# LOC101257857 Dihydrolipoamide acetyltransferase component of pyruvate dehydrogenase complex in Solanum lycopersicum

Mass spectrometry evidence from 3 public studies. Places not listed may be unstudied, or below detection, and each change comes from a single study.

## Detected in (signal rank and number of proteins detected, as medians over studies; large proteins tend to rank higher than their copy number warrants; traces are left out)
leaf | rank 170 of 2100 (1 study)
stamen | rank 200 of 2100 (1 study)

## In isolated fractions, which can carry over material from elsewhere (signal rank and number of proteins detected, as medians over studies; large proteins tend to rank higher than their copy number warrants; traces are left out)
phloem exudate | rank 450 of 1900 (1 study)